Title: Lipids in portal vein plasma of high-fat-fed male C57BL/6J mice

Portal vein blood, which drains the intestine toward the liver, was collected from male C57BL/6J mice after 12 weeks on a 60% fat diet and a 2-hour fast. Plasma lipids were measured by C8 reversed-phase LC-MS in positive mode. This strain is prone to diet-induced obesity and insulin resistance.

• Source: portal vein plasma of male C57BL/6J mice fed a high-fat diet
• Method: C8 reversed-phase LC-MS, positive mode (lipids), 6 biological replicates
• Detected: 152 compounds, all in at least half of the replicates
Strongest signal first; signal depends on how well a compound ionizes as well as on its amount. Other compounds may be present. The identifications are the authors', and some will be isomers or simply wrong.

1. PC 40:6
2. CE 20:4
3. PC 36:4
4. CE 18:2
5. PC 38:4
6. PC 34:2
7. PC 38:6
8. PC 36:2
9. PC 34:1
10. PC 36:3
11. PC 38:3
12. LPC 16:0
13. LPC 18:0
14. PC 36:1
15. TG 52:2
16. TG 52:3
17. PC P-36:3 or PC O-36:4
18. CE 18:1
19. CE 22:6
20. TG 54:3
21. CE 20:3
22. TG 54:4
23. SM 18:1;O2/16:0
24. PC 32:0
25. LPC 18:1
26. TG 56:6
27. TG 56:8
28. SM 18:1;O2/24:1
29. TG 56:7
30. TG 54:2
31. TG 50:2
32. CE 18:3
33. TG 50:1
34. PC 34:3
35. CE 16:0
36. PC 34:0
37. SM 18:1;O2/22:0
38. PC 38:2
39. PE 38:2
40. PC 32:1
41. TG 50:3
42. TG 52:5
43. TG 56:4
44. TG 54:7
45. LPC 20:4
46. CE 16:1
47. TG 52:1
48. TG 52:4
49. TG 56:3
50. TG 56:5
51. SM 18:1;O2/18:0
52. TG 54:6
53. TG 54:1
54. Cholesterol
55. TG 52:0
56. SM 18:1;O2/20:0
57. TG 50:0
58. SM 18:1;O2/16:1
59. PC O-36:5 or PC P-36:4
60. LPE 20:0
61. PI 38:4
62. PC P-38:5 or PC O-38:6
63. SM 18:1;O2/24:0
64. PE 38:6
65. TG 54:5
66. PE P-36:1 or PE O-36:2
67. PC 36:0
68. TG 56:2
69. PC P-40:6 or PC O-40:7
70. TG 50:4
71. CE 18:0
72. PC P-34:1 or PC O-34:2
73. TG 53:2
74. TG 51:2
75. TG 53:3
76. PS 38:6
77. TG 48:2
78. DG 36:2
79. PE P-40:6 or PE O-40:7
80. PC P-36:1 or PC O-36:2
81. TG 48:0
82. PE P-38:6 or PE O-38:7
83. PC 32:2
84. PC 34:4
85. TG 56:1
86. TG 48:1
87. DG 36:3
88. PC 30:0
89. DG 34:1
90. LPC 20:1
91. TG 52:6
92. Cer 18:1;O2/22:0
93. TG 51:1
94. LPC 20:0
95. SM 18:1;O2/14:0
96. Cer 18:1;O2/24:1
97. PE P-36:4 or PE O-36:5
98. PC P-34:2 or PC O-34:3
99. TG 55:3
100. PC P-36:2 or PC O-36:3
101. LPE 22:0
102. TG 48:3
103. PC P-36:0 or PC O-36:1
104. DG 38:5
105. PE 36:2
106. PE 36:4
107. LPE 18:0
108. TG 51:0
109. Cer 18:1;O2/24:0
110. PE 38:5
111. MG 18:0
112. LPE 16:0
113. PE 36:3
114. TG 46:1
115. LPC 14:0
116. TG 55:2
117. DG 36:0
118. DG 38:4
119. PE 34:0
120. TG 46:2
121. TG 49:2
122. TG 46:0
123. PE 36:0
124. Coenzyme Q9
125. DG 36:1
126. PE P-36:2 or PE O-36:3
127. TG 49:0
128. DG 34:2
129. DG 34:0
130. LPE 18:1
131. TG 49:1
132. Cer 18:1;O2/16:0
133. LPE 20:4
134. PE 36:1
135. LPE 22:6
136. TG 48:4
137. TG 44:0
138. DG 36:4
139. TG 44:1
140. LPC O-16:1
141. DG 32:0
142. TG 49:3
143. N-Palmitoyl ethanolamine
144. PS 34:0
145. TG 47:2
146. TG 46:3
147. PE P-34:1 or PE O-34:2
148. TG 44:2
149. TG 45:0
150. LPC O-18:1 or LPC P-18:0
151. DG 34:3
152. DG 32:1

Polyunsaturated phosphatidylcholines and cholesteryl esters (PC 40:6, CE 20:4, PC 36:4, CE 18:2) lead the list, followed by further phosphatidylcholines such as PC 38:4 and PC 34:2, then lysophosphatidylcholines and triglycerides. Intensities are not corrected for class-specific ionization, so they do not give relative amounts across classes.